Proteome of control human mesenchymal stem cells at day 0 of adipogenic induction (rows 1–523 of 6807)

Control human mesenchymal stem cells from a CDK4 overexpression experiment were harvested at day 0 of adipogenic induction and analysed by multiplexed total proteomics. They represent the undifferentiated starting state before adipogenic stimuli take effect.

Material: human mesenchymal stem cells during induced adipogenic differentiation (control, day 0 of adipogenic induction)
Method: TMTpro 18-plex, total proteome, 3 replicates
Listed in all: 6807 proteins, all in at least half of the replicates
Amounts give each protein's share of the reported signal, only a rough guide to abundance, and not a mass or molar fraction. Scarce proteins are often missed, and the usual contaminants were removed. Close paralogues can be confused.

gene	protein	share (%)
PLEC	Plectin	1.1
VIM	Vimentin	0.69
AHNAK	Neuroblast differentiation-associated protein AHNAK	0.65
COL6A3	Collagen alpha-3(VI) chain	0.59
RRBP1	Ribosome-binding protein 1	0.54
HSP90B1	Endoplasmin	0.4
P4HB	Protein disulfide-isomerase	0.38
MYH9	Myosin-9	0.35
HSPA5	Endoplasmic reticulum chaperone BiP	0.34
HSPD1	60 kDa heat shock protein, mitochondrial	0.34
LGALS1	Galectin-1	0.32
HSPG2	Basement membrane-specific heparan sulfate proteoglycan core protein	0.3
PDIA3	Protein disulfide-isomerase A3	0.27
LMNA	Prelamin-A/C	0.27
HSPA9	Stress-70 protein, mitochondrial	0.27
CKAP4	Cytoskeleton-associated protein 4	0.26
FN1	Fibronectin	0.26
LRP1	Prolow-density lipoprotein receptor-related protein 1	0.25
ANXA2	Annexin A2	0.23
ANPEP	Aminopeptidase N	0.22
ATP5F1A	ATP synthase F(1) complex subunit alpha, mitochondrial	0.21
DYNC1H1	Cytoplasmic dynein 1 heavy chain 1	0.2
SPTAN1	Spectrin alpha chain, non-erythrocytic 1	0.2
PDIA4	Protein disulfide-isomerase A4	0.2
MAP4	Microtubule-associated protein 4	0.2
KTN1	Kinectin	0.19
HNRNPU	Heterogeneous nuclear ribonucleoprotein U	0.19
FBN1	Fibrillin-1	0.19
PRKDC	DNA-dependent protein kinase catalytic subunit	0.19
NCL	Nucleolin	0.18
TLN1	Talin-1	0.18
PKM	Pyruvate kinase PKM	0.17
COL6A1	Collagen alpha-1(VI) chain	0.17
FLNA	Filamin-A	0.17
SND1	Staphylococcal nuclease domain-containing protein 1	0.17
TPR	Nucleoprotein TPR	0.17
RPN1	Dolichyl-diphosphooligosaccharide--protein glycosyltransferase subunit 1	0.17
RPL4	Large ribosomal subunit protein uL4	0.17
HADHA	Trifunctional enzyme subunit alpha, mitochondrial	0.16
PPIB	Peptidyl-prolyl cis-trans isomerase B	0.16
EEF2	Elongation factor 2	0.16
ANXA6	Annexin A6	0.16
HDLBP	Vigilin	0.16
MYOF	Myoferlin	0.16
ACTB	Actin, cytoplasmic 1	0.16
HSPA8	Heat shock cognate 71 kDa protein	0.15
CALR	Calreticulin	0.15
LAMB1	Laminin subunit beta-1	0.15
SPTBN1	Spectrin beta chain, non-erythrocytic 1	0.15
AHNAK2	Protein AHNAK2	0.15
NUMA1	Nuclear mitotic apparatus protein 1	0.15
PLOD2	Procollagen-lysine,2-oxoglutarate 5-dioxygenase 2	0.14
RPS19	Small ribosomal subunit protein eS19	0.14
GANAB	Neutral alpha-glucosidase AB	0.14
EEA1	Early endosome antigen 1	0.14
COL6A2	Collagen alpha-2(VI) chain	0.14
ATP5F1B	ATP synthase F(1) complex subunit beta, mitochondrial	0.14
NPM1	Nucleophosmin	0.14
GOLGB1	Golgin subfamily B member 1	0.13
SERPINH1	Serpin H1	0.13
RPL3	Large ribosomal subunit protein uL3	0.13
CLTC	Clathrin heavy chain 1	0.13
PML	Protein PML	0.13
RNF213	E3 ubiquitin-protein ligase RNF213	0.13
HK1	Hexokinase-1	0.13
CALU	Calumenin	0.13
MX1	Interferon-induced GTP-binding protein Mx1	0.13
DDX5	Probable ATP-dependent RNA helicase DDX5	0.12
ITGB1	Integrin beta-1	0.12
PHB2	Prohibitin-2	0.12
HNRNPM	Heterogeneous nuclear ribonucleoprotein M	0.12
FLNB	Filamin-B	0.12
PDIA6	Protein disulfide-isomerase A6	0.12
DHX9	ATP-dependent RNA helicase A	0.12
ASPH	Aspartyl/asparaginyl beta-hydroxylase	0.12
GAPDH	Glyceraldehyde-3-phosphate dehydrogenase	0.12
LAMC1	Laminin subunit gamma-1	0.12
TCOF1	Treacle protein	0.12
HSP90AA1	Heat shock protein HSP 90-alpha	0.12
IQGAP1	Ras GTPase-activating-like protein IQGAP1	0.12
HNRNPA2B1	Heterogeneous nuclear ribonucleoproteins A2/B1	0.12
VCP	Transitional endoplasmic reticulum ATPase	0.11
MDH2	Malate dehydrogenase, mitochondrial	0.11
HYOU1	Hypoxia up-regulated protein 1	0.11
UGGT1	UDP-glucose:glycoprotein glucosyltransferase 1	0.11
VCL	Vinculin	0.11
IGF2R	Cation-independent mannose-6-phosphate receptor	0.11
FASN	Fatty acid synthase	0.11
ACLY	ATP-citrate synthase	0.11
CALD1	Caldesmon	0.11
LRRC59	Leucine-rich repeat-containing protein 59	0.11
EIF3A	Eukaryotic translation initiation factor 3 subunit A	0.11
SQOR	Sulfide:quinone oxidoreductase, mitochondrial	0.11
MVP	Major vault protein	0.11
PLOD3	Multifunctional procollagen lysine hydroxylase and glycosyltransferase LH3	0.11
RPS3	Small ribosomal subunit protein uS3	0.11
MSN	Moesin	0.11
HMGA1	High mobility group protein HMG-I/HMG-Y	0.1
FKBP10	Peptidyl-prolyl cis-trans isomerase FKBP10	0.1
MAP1B	Microtubule-associated protein 1B	0.1
NT5E	5'-nucleotidase	0.1
ANXA1	Annexin A1	0.1
HSP90AB1	Heat shock protein HSP 90-beta	0.1
RPS6	Small ribosomal subunit protein eS6	0.1
LRPPRC	Leucine-rich PPR motif-containing protein, mitochondrial	0.1
RPS4X	Small ribosomal subunit protein eS4, X isoform	0.1
TUFM	Elongation factor Tu, mitochondrial	0.1
DDX21	Nucleolar RNA helicase 2	0.1
LMNB2	Lamin-B2	0.099
RPL5	Large ribosomal subunit protein uL18	0.098
KHSRP	Far upstream element-binding protein 2	0.098
RPL8	Large ribosomal subunit protein uL2	0.098
LIMA1	LIM domain and actin-binding protein 1	0.098
SFPQ	Splicing factor, proline- and glutamine-rich	0.097
EPRS1	Bifunctional glutamate/proline--tRNA ligase	0.097
CAP1	Adenylyl cyclase-associated protein 1	0.096
RSL1D1	Ribosomal L1 domain-containing protein 1	0.096
RPL24	Large ribosomal subunit protein eL24	0.096
EIF3C	Eukaryotic translation initiation factor 3 subunit C	0.096
RPL7	Large ribosomal subunit protein uL30	0.096
ITGA5	Integrin alpha-5	0.096
GOLGA4	Golgin subfamily A member 4	0.095
COL12A1	Collagen alpha-1(XII) chain	0.095
TOMM70	Mitochondrial import receptor subunit TOM70	0.093
SRRM2	Serine/arginine repetitive matrix protein 2	0.093
COLGALT1	Procollagen galactosyltransferase 1	0.093
ATP2A2	Sarcoplasmic/endoplasmic reticulum calcium ATPase 2	0.092
ALDH1L2	Mitochondrial 10-formyltetrahydrofolate dehydrogenase	0.092
HNRNPL	Heterogeneous nuclear ribonucleoprotein L	0.092
MTDH	Protein LYRIC	0.091
DDX1	ATP-dependent RNA helicase DDX1	0.091
WDR1	WD repeat-containing protein 1	0.09
MYO1C	Unconventional myosin-Ic	0.09
NONO	Non-POU domain-containing octamer-binding protein	0.09
DHX15	ATP-dependent RNA helicase DHX15	0.089
PRRC2C	Protein PRRC2C	0.089
EMILIN1	EMILIN-1	0.089
UBA1	Ubiquitin-like modifier-activating enzyme 1	0.089
IMMT	MICOS complex subunit MIC60	0.089
HNRNPK	Heterogeneous nuclear ribonucleoprotein K	0.088
STAT1	Signal transducer and activator of transcription 1-alpha/beta	0.088
RPL19	Large ribosomal subunit protein eL19	0.088
MX2	Interferon-induced GTP-binding protein Mx2	0.088
PRPF8	Pre-mRNA-processing-splicing factor 8	0.087
RPS2	Small ribosomal subunit protein uS5	0.086
RANBP2	E3 SUMO-protein ligase RanBP2	0.086
HNRNPUL2	Heterogeneous nuclear ribonucleoprotein U-like protein 2	0.086
HADHB	Trifunctional enzyme subunit beta, mitochondrial	0.086
COPA	Coatomer subunit alpha	0.086
WARS1	Tryptophan--tRNA ligase, cytoplasmic	0.085
XRCC6	X-ray repair cross-complementing protein 6	0.085
MYO1B	Unconventional myosin-Ib	0.085
RPS3A	Small ribosomal subunit protein eS1	0.084
TAGLN2	Transgelin-2	0.084
MYBBP1A	Myb-binding protein 1A	0.084
COPB2	Coatomer subunit beta'	0.084
CCT3	T-complex protein 1 subunit gamma	0.082
NOP2	28S rRNA (cytosine(4447)-C(5))-methyltransferase	0.082
CD44	CD44 antigen	0.082
UTRN	Utrophin	0.082
RPS7	Small ribosomal subunit protein eS7	0.081
LMNB1	Lamin-B1	0.081
HSD17B4	Peroxisomal multifunctional enzyme type 2	0.081
DLD	Dihydrolipoyl dehydrogenase, mitochondrial	0.081
RPL7A	Large ribosomal subunit protein eL8	0.081
RPS18	Small ribosomal subunit protein uS13	0.081
IFIT1	Antiviral innate immune response effector IFIT1	0.081
FLNC	Filamin-C	0.08
ALDH18A1	Delta-1-pyrroline-5-carboxylate synthase	0.079
SMCHD1	Structural maintenance of chromosomes flexible hinge domain-containing protein 1	0.079
HELZ2	3'-5' exoribonuclease HELZ2	0.079
RPL27	Large ribosomal subunit protein eL27	0.078
RPL13	Large ribosomal subunit protein eL13	0.078
H4C1	Histone H4	0.078
HNRNPAB	Heterogeneous nuclear ribonucleoprotein A/B	0.078
ATP1A1	Sodium/potassium-transporting ATPase subunit alpha-1	0.078
RPL28	Large ribosomal subunit protein eL28	0.078
HSPA4	Heat shock 70 kDa protein 4	0.077
NSF	Vesicle-fusing ATPase	0.077
IFI16	Gamma-interferon-inducible protein 16	0.077
P4HA2	Prolyl 4-hydroxylase subunit alpha-2	0.076
ZC3HAV1	Zinc finger CCCH-type antiviral protein 1	0.076
CCT8	T-complex protein 1 subunit theta	0.076
SNRNP200	U5 small nuclear ribonucleoprotein 200 kDa helicase	0.076
TRIM28	Transcription intermediary factor 1-beta	0.076
RPS9	Small ribosomal subunit protein uS4	0.075
RPL18A	Large ribosomal subunit protein eL20	0.075
VDAC1	Non-selective voltage-gated ion channel VDAC1	0.075
RPL10	Large ribosomal subunit protein uL16	0.075
NOLC1	Nucleolar and coiled-body phosphoprotein 1	0.075
NES	Nestin	0.074
LTBP1	Latent-transforming growth factor beta-binding protein 1	0.074
TCP1	T-complex protein 1 subunit alpha	0.074
CTTN	Src substrate cortactin	0.074
ADAR	Double-stranded RNA-specific adenosine deaminase	0.073
ANXA5	Annexin A5	0.073
LAP3	Cytosol aminopeptidase	0.073
SNRNP70	U1 small nuclear ribonucleoprotein 70 kDa	0.073
CANX	Calnexin	0.072
RPS11	Small ribosomal subunit protein uS17	0.072
HNRNPDL	Heterogeneous nuclear ribonucleoprotein D-like	0.072
EIF4G1	Eukaryotic translation initiation factor 4 gamma 1	0.072
CEP170	Centrosomal protein of 170 kDa	0.072
PCK2	Phosphoenolpyruvate carboxykinase [GTP], mitochondrial	0.072
TOP1	DNA topoisomerase 1	0.072
AKAP12	A-kinase anchor protein 12	0.071
SEC22B	Vesicle-trafficking protein SEC22b	0.071
SRPRA	Signal recognition particle receptor subunit alpha	0.071
EEF1A1	Elongation factor 1-alpha 1	0.071
COL1A2	Collagen alpha-2(I) chain	0.071
XRCC5	X-ray repair cross-complementing protein 5	0.071
SHMT2	Serine hydroxymethyltransferase, mitochondrial	0.071
DDX3X	ATP-dependent RNA helicase DDX3X	0.07
P4HA1	Prolyl 4-hydroxylase subunit alpha-1	0.07
CORO1C	Coronin-1C	0.07
DBN1	Drebrin	0.07
IKBIP	Inhibitor of nuclear factor kappa-B kinase-interacting protein	0.07
RPS8	Small ribosomal subunit protein eS8	0.07
RPL13A	Large ribosomal subunit protein uL13	0.07
TRIP11	Thyroid receptor-interacting protein 11	0.07
CAPZB	F-actin-capping protein subunit beta	0.07
ENO1	Alpha-enolase	0.069
GARS1	Glycine--tRNA ligase	0.069
TPM4	Tropomyosin alpha-4 chain	0.069
PNPT1	Polyribonucleotide nucleotidyltransferase 1, mitochondrial	0.069
GPD2	Glycerol-3-phosphate dehydrogenase, mitochondrial	0.069
MME	Neprilysin	0.068
RPS14	Small ribosomal subunit protein uS11	0.068
PSMD2	26S proteasome non-ATPase regulatory subunit 2	0.068
RPL6	Large ribosomal subunit protein eL6	0.068
RAD50	DNA repair protein RAD50	0.068
PRKCSH	Glucosidase 2 subunit beta	0.067
RPL17	Large ribosomal subunit protein uL22	0.067
DST	Dystonin	0.066
STIP1	Stress-induced-phosphoprotein 1	0.066
RAI14	Ankycorbin	0.066
MIA3	Transport and Golgi organization protein 1 homolog	0.066
THRAP3	Thyroid hormone receptor-associated protein 3	0.066
CNP	2',3'-cyclic-nucleotide 3'-phosphodiesterase	0.065
UGP2	UTP--glucose-1-phosphate uridylyltransferase	0.065
SF3B2	Splicing factor 3B subunit 2	0.065
ACTN1	Alpha-actinin-1	0.065
RPS12	Small ribosomal subunit protein eS12	0.065
ETFB	Electron transfer flavoprotein subunit beta	0.065
VAPA	Vesicle-associated membrane protein-associated protein A	0.065
RUVBL2	RuvB-like 2	0.065
LMO7	LIM domain only protein 7	0.065
FSCN1	Fascin	0.064
ACAA2	3-ketoacyl-CoA thiolase, mitochondrial	0.064
SF3B1	Splicing factor 3B subunit 1	0.064
TKT	Transketolase	0.064
TXNDC5	Thioredoxin domain-containing protein 5	0.064
ARCN1	Coatomer subunit delta	0.064
ACSL3	Fatty acid CoA ligase Acsl3	0.063
PHB1	Prohibitin 1	0.063
ANXA4	Annexin A4	0.063
MYH10	Myosin-10	0.063
IFIT3	Interferon-induced protein with tetratricopeptide repeats 3	0.063
TJP1	Tight junction protein 1	0.063
NUP153	Nuclear pore complex protein Nup153	0.063
NOP56	Nucleolar protein 56	0.063
PDCD11	Protein RRP5 homolog	0.062
LAMA5	Laminin subunit alpha-5	0.062
S100A10	Protein S100-A10	0.062
RPLP0	Large ribosomal subunit protein uL10	0.062
P3H1	Prolyl 3-hydroxylase 1	0.062
SEPTIN7	Septin-7	0.062
RPS20	Small ribosomal subunit protein uS10	0.062
NOMO1	BOS complex subunit NOMO1	0.061
TRAP1	Heat shock protein 75 kDa, mitochondrial	0.061
PSMC2	26S proteasome regulatory subunit 7	0.061
POR	NADPH--cytochrome P450 reductase	0.061
CAVIN1	Caveolae-associated protein 1	0.061
UFL1	E3 UFM1-protein ligase 1	0.061
SYNCRIP	Heterogeneous nuclear ribonucleoprotein Q	0.061
TNC	Tenascin	0.061
ESYT1	Extended synaptotagmin-1	0.061
RACK1	Small ribosomal subunit protein RACK1	0.061
OPA1	Dynamin-like GTPase OPA1, mitochondrial	0.06
OGDH	2-oxoglutarate dehydrogenase complex component E1	0.06
ACTN4	Alpha-actinin-4	0.06
RPL18	Large ribosomal subunit protein eL18	0.06
MACF1	Microtubule-actin cross-linking factor 1, isoforms 1/2/3/4/5	0.06
PSAP	Prosaposin	0.06
SF3B3	Splicing factor 3B subunit 3	0.06
PPIA	Peptidyl-prolyl cis-trans isomerase A	0.059
ILF3	Interleukin enhancer-binding factor 3	0.059
ACO2	Aconitate hydratase, mitochondrial	0.059
EZR	Ezrin	0.059
TP53BP1	TP53-binding protein 1	0.059
DDX27	Probable ATP-dependent RNA helicase DDX27	0.059
PLOD1	Procollagen-lysine,2-oxoglutarate 5-dioxygenase 1	0.059
LUZP1	Leucine zipper protein 1	0.059
SYNE1	Nesprin-1	0.059
CRTAP	Cartilage-associated protein	0.059
COL5A1	Collagen alpha-1(V) chain	0.059
COPG1	Coatomer subunit gamma-1	0.058
CCT6A	T-complex protein 1 subunit zeta	0.058
GCN1	Stalled ribosome sensor GCN1	0.058
PDCD6IP	Programmed cell death 6-interacting protein	0.058
NAT10	RNA cytidine acetyltransferase	0.058
SUPT16H	FACT complex subunit SPT16	0.058
PITRM1	Presequence protease, mitochondrial	0.058
UGDH	UDP-glucose 6-dehydrogenase	0.058
AGRN	Agrin	0.057
PXDN	Peroxidasin homolog	0.057
USO1	General vesicular transport factor p115	0.057
EEF1G	Elongation factor 1-gamma	0.057
ATXN2L	Ataxin-2-like protein	0.057
RPL21	Large ribosomal subunit protein eL21	0.057
RPL23	Large ribosomal subunit protein uL14	0.056
PC	Pyruvate carboxylase, mitochondrial	0.056
LONP1	Lon protease homolog, mitochondrial	0.056
COL3A1	Collagen alpha-1(III) chain	0.056
RPS23	Small ribosomal subunit protein uS12	0.056
BCAP31	B-cell receptor-associated protein 31	0.056
HP1BP3	Heterochromatin protein 1-binding protein 3	0.056
RPL11	Large ribosomal subunit protein uL5	0.056
G3BP1	Ras GTPase-activating protein-binding protein 1	0.056
ATIC	Bifunctional purine biosynthesis protein ATIC	0.056
HSPE1	10 kDa heat shock protein, mitochondrial	0.056
RPS16	Small ribosomal subunit protein uS9	0.056
LRPAP1	Alpha-2-macroglobulin receptor-associated protein	0.056
ALDOA	Fructose-bisphosphate aldolase A	0.055
FH	Fumarate hydratase, mitochondrial	0.055
ECHS1	Enoyl-CoA hydratase, mitochondrial	0.055
DCTN1	Dynactin subunit 1	0.055
DDOST	Dolichyl-diphosphooligosaccharide--protein glycosyltransferase 48 kDa subunit	0.055
DDX17	Probable ATP-dependent RNA helicase DDX17	0.055
POLR2A	DNA-directed RNA polymerase II subunit RPB1	0.054
HNRNPC	Heterogeneous nuclear ribonucleoproteins C1/C2	0.054
ICAM1	Intercellular adhesion molecule 1	0.054
MRC2	C-type mannose receptor 2	0.054
SCFD1	Sec1 family domain-containing protein 1	0.054
CCT4	T-complex protein 1 subunit delta	0.054
PALM2AKAP2	PALM2-AKAP2 fusion protein	0.054
PRDX1	Peroxiredoxin-1	0.054
CHCHD3	MICOS complex subunit MIC19	0.054
IFIT2	Interferon-induced protein with tetratricopeptide repeats 2	0.054
MTA2	Metastasis-associated protein MTA2	0.054
IDH1	Isocitrate dehydrogenase [NADP] cytoplasmic	0.054
ATP2B1	Plasma membrane calcium-transporting ATPase 1	0.053
RPL15	Large ribosomal subunit protein eL15	0.053
SDHA	Succinate dehydrogenase [ubiquinone] flavoprotein subunit, mitochondrial	0.053
SAFB	Scaffold attachment factor B1	0.053
IDH3A	Isocitrate dehydrogenase [NAD] subunit alpha, mitochondrial	0.053
RPL12	Large ribosomal subunit protein uL11	0.053
EIF4B	Eukaryotic translation initiation factor 4B	0.053
ZC3H18	Zinc finger CCCH domain-containing protein 18	0.053
ETFA	Electron transfer flavoprotein subunit alpha, mitochondrial	0.053
NNT	NAD(P) transhydrogenase, mitochondrial	0.053
SRSF1	Serine/arginine-rich splicing factor 1	0.052
EIF5B	Eukaryotic translation initiation factor 5B	0.052
GSTK1	Glutathione S-transferase kappa 1	0.052
SMC3	Structural maintenance of chromosomes protein 3	0.052
GLG1	Golgi apparatus protein 1	0.052
TNKS1BP1	182 kDa tankyrase-1-binding protein	0.052
PGK1	Phosphoglycerate kinase 1	0.052
NCLN	BOS complex subunit NCLN	0.051
KPNB1	Importin subunit beta-1	0.051
MTHFD1L	Monofunctional C1-tetrahydrofolate synthase, mitochondrial	0.051
EIF3G	Eukaryotic translation initiation factor 3 subunit G	0.051
RPL23A	Large ribosomal subunit protein uL23	0.051
DPYSL2	Dihydropyrimidinase-related protein 2	0.051
FHL2	Four and a half LIM domains protein 2	0.051
MANF	Mesencephalic astrocyte-derived neurotrophic factor	0.05
SMARCC2	SWI/SNF complex subunit SMARCC2	0.05
ACADM	Medium-chain specific acyl-CoA dehydrogenase, mitochondrial	0.05
SPARC	SPARC	0.05
RTCB	RNA-splicing ligase RtcB homolog	0.05
PFN1	Profilin-1	0.05
SLTM	SAFB-like transcription modulator	0.05
CSPG4	Chondroitin sulfate proteoglycan 4	0.05
S100A11	Protein S100-A11	0.05
STOML2	Stomatin-like protein 2, mitochondrial	0.05
RPS10	Small ribosomal subunit protein eS10	0.05
LETM1	Mitochondrial proton/calcium exchanger protein	0.05
RPL10A	Large ribosomal subunit protein uL1	0.05
MMP14	Matrix metalloproteinase-14	0.05
STT3A	Dolichyl-diphosphooligosaccharide--protein glycosyltransferase subunit STT3A	0.05
CFL1	Cofilin-1	0.05
TFRC	Transferrin receptor protein 1	0.05
FKBP9	Peptidyl-prolyl cis-trans isomerase FKBP9	0.05
VARS1	Valine--tRNA ligase	0.049
DLST	Dihydrolipoyllysine-residue succinyltransferase component of 2-oxoglutarate dehydrogenase complex, mitochondrial	0.049
FBL	rRNA 2'-O-methyltransferase fibrillarin	0.049
FUBP3	Far upstream element-binding protein 3	0.049
UQCRFS1	Cytochrome b-c1 complex subunit Rieske, mitochondrial	0.049
RBM39	RNA-binding protein 39	0.049
GART	Trifunctional purine biosynthetic protein adenosine-3	0.049
MYL6	Myosin light polypeptide 6	0.049
HUWE1	E3 ubiquitin-protein ligase HUWE1	0.049
MTREX	Exosome RNA helicase MTR4	0.049
LEMD2	LEM domain-containing protein 2	0.049
RPL34	Large ribosomal subunit protein eL34	0.049
RBM28	RNA-binding protein 28	0.049
HNRNPA0	Heterogeneous nuclear ribonucleoprotein A0	0.049
CYB5R3	NADH-cytochrome b5 reductase 3	0.048
PSMC4	26S proteasome regulatory subunit 6B	0.048
SOD2	Superoxide dismutase [Mn], mitochondrial	0.048
FAM120A	Constitutive coactivator of PPAR-gamma-like protein 1	0.048
RARS1	Arginine--tRNA ligase, cytoplasmic	0.048
H3-3A	Histone H3.3	0.048
H6PD	GDH/6PGL endoplasmic bifunctional protein	0.048
HIP1	Huntingtin-interacting protein 1	0.048
RPL36	Large ribosomal subunit protein eL36	0.048
CCT2	T-complex protein 1 subunit beta	0.048
CCT7	T-complex protein 1 subunit eta	0.048
ATP13A1	Endoplasmic reticulum transmembrane helix translocase	0.048
YWHAE	14-3-3 protein epsilon	0.048
ABCF2	ATP-binding cassette sub-family F member 2	0.048
MATR3	Matrin-3	0.047
YLPM1	YLP motif-containing protein 1	0.047
PDHA1	Pyruvate dehydrogenase E1 component subunit alpha, somatic form, mitochondrial	0.047
PSMC3	26S proteasome regulatory subunit 6A	0.047
GTPBP4	GTP-binding protein 4	0.047
GOLGA5	Golgin subfamily A member 5	0.047
TBL2	Transducin beta-like protein 2	0.047
PA2G4	Proliferation-associated protein 2G4	0.047
DDX23	Probable ATP-dependent RNA helicase DDX23	0.047
OAS3	2'-5'-oligoadenylate synthase 3	0.047
PPP1R12A	Protein phosphatase 1 regulatory subunit 12A	0.047
SERBP1	SERPINE1 mRNA-binding protein 1	0.047
RBMX	RNA-binding motif protein, X chromosome	0.047
IARS1	Isoleucine--tRNA ligase, cytoplasmic	0.047
GBP1	Guanylate-binding protein 1	0.047
HNRNPR	Heterogeneous nuclear ribonucleoprotein R	0.047
NDUFS1	NADH-ubiquinone oxidoreductase 75 kDa subunit, mitochondrial	0.047
DNAJC3	DnaJ homolog subfamily C member 3	0.046
RPL27A	Large ribosomal subunit protein uL15	0.046
EIF2S2	Eukaryotic translation initiation factor 2 subunit 2	0.046
TRIP12	E3 ubiquitin-protein ligase TRIP12	0.046
GOLGA2	Golgin subfamily A member 2	0.046
SEC31A	Protein transport protein Sec31A	0.046
MKI67	Proliferation marker protein Ki-67	0.046
TCERG1	Transcription elongation regulator 1	0.046
LDHA	L-lactate dehydrogenase A chain	0.046
BCLAF1	Bcl-2-associated transcription factor 1	0.046
ACADVL	Very long-chain specific acyl-CoA dehydrogenase, mitochondrial	0.046
MOGS	Mannosyl-oligosaccharide glucosidase	0.046
TMF1	TATA element modulatory factor	0.046
PLXNB2	Plexin-B2	0.046
RCN1	Reticulocalbin-1	0.046
SEC23A	Protein transport protein Sec23A	0.046
EIF3D	Eukaryotic translation initiation factor 3 subunit D	0.046
FTSJ3	pre-rRNA 2'-O-ribose RNA methyltransferase FTSJ3	0.046
RPSA	Small ribosomal subunit protein uS2	0.046
SLC25A3	Solute carrier family 25 member 3	0.045
PFKP	ATP-dependent 6-phosphofructokinase, platelet type	0.045
CKAP5	Cytoskeleton-associated protein 5	0.045
CTNND1	Catenin delta-1	0.045
KIF5B	Kinesin-1 heavy chain	0.045
TMED10	Transmembrane emp24 domain-containing protein 10	0.045
PRP4K	Serine/threonine-protein kinase PRP4 homolog	0.045
HNRNPUL1	Heterogeneous nuclear ribonucleoprotein U-like protein 1	0.045
INF2	Inverted formin-2	0.045
YWHAZ	14-3-3 protein zeta/delta	0.045
PRPF6	Pre-mRNA-processing factor 6	0.045
RPL9	Large ribosomal subunit protein uL6	0.045
OXCT1	Succinyl-CoA:3-ketoacid coenzyme A transferase 1, mitochondrial	0.045
USP7	Ubiquitin carboxyl-terminal hydrolase 7	0.045
NUCB1	Nucleobindin-1	0.045
RPL31	Large ribosomal subunit protein eL31	0.045
ITGA2	Integrin alpha-2	0.045
NOC2L	Nucleolar complex protein 2 homolog	0.044
AP2A1	AP-2 complex subunit alpha-1	0.044
SON	Protein SON	0.044
SFXN1	Sideroflexin-1	0.044
RECQL	ATP-dependent DNA helicase Q1	0.044
ALCAM	CD166 antigen	0.044
CCT5	T-complex protein 1 subunit epsilon	0.044
GRPEL1	GrpE protein homolog 1, mitochondrial	0.044
SUB1	Activated RNA polymerase II transcriptional coactivator p15	0.044
ATP6V1B2	V-type proton ATPase subunit B, brain isoform	0.044
HK2	Hexokinase-2	0.044
EFTUD2	116 kDa U5 small nuclear ribonucleoprotein component	0.044
TAP2	Antigen peptide transporter 2	0.044
ACAT1	Acetyl-CoA acetyltransferase, mitochondrial	0.044
LMAN1	Protein ERGIC-53	0.044
SPECC1L	Cytospin-A	0.044
SMC1A	Structural maintenance of chromosomes protein 1A	0.043
SLC25A24	Mitochondrial adenyl nucleotide antiporter SLC25A24	0.043
SAMD9	Sterile alpha motif domain-containing protein 9	0.043
TNS1	Tensin-1	0.043
CDC37	Hsp90 co-chaperone Cdc37	0.043
RPL35A	Large ribosomal subunit protein eL33	0.043
PARP1	Poly [ADP-ribose] polymerase 1	0.043
VPS35	Vacuolar protein sorting-associated protein 35	0.043
ABCF1	ATP-binding cassette sub-family F member 1	0.043
HNRNPA1	Heterogeneous nuclear ribonucleoprotein A1	0.043
SEPTIN9	Septin-9	0.043
HNRNPD	Heterogeneous nuclear ribonucleoprotein D0	0.043
ERP29	Endoplasmic reticulum resident protein 29	0.043
PSMD12	26S proteasome non-ATPase regulatory subunit 12	0.043
G6PD	Glucose-6-phosphate 1-dehydrogenase	0.043
H1-5	Histone H1.5	0.043
ITPR3	Inositol 1,4,5-trisphosphate-gated calcium channel ITPR3	0.043
SLK	STE20-like serine/threonine-protein kinase	0.043
MTHFD1	C-1-tetrahydrofolate synthase, cytoplasmic	0.043
HSD17B10	3-hydroxyacyl-CoA dehydrogenase type-2	0.043
RPS5	Small ribosomal subunit protein uS7	0.043
EIF3B	Eukaryotic translation initiation factor 3 subunit B	0.043
PTPN1	Tyrosine-protein phosphatase non-receptor type 1	0.043
GALNT2	Polypeptide N-acetylgalactosaminyltransferase 2	0.042
LOXL2	Lysyl oxidase homolog 2	0.042
DDX24	ATP-dependent RNA helicase DDX24	0.042
UQCRC1	Cytochrome b-c1 complex subunit 1, mitochondrial	0.042
S100A13	Protein S100-A13	0.042
PSMA7	Proteasome subunit alpha type-7	0.042
ATP5IF1	ATPase inhibitor, mitochondrial	0.042
FLOT1	Flotillin-1	0.042
SNW1	SNW domain-containing protein 1	0.042
CDC5L	Cell division cycle 5-like protein	0.042
VDAC2	Non-selective voltage-gated ion channel VDAC2	0.042
PSMD3	26S proteasome non-ATPase regulatory subunit 3	0.042
HNRNPA3	Heterogeneous nuclear ribonucleoprotein A3	0.042
SCRIB	Protein scribble homolog	0.042
PLS3	Plastin-3	0.042
DNAJC13	DnaJ homolog subfamily C member 13	0.042
XRN2	5'-3' exoribonuclease 2	0.042
THBS1	Thrombospondin-1	0.041
EIF2S1	Eukaryotic translation initiation factor 2 subunit 1	0.041
TOR1AIP1	Torsin-1A-interacting protein 1	0.041

The most abundant proteins are cytoskeletal and scaffold proteins (plectin, vimentin, AHNAK, myosin-9) and ER folding chaperones (endoplasmin, BiP, protein disulfide-isomerases). Extracellular matrix components such as collagen VI, perlecan, fibronectin and fibrillin-1 also rank high, reflecting the matrix-producing nature of these stromal cells.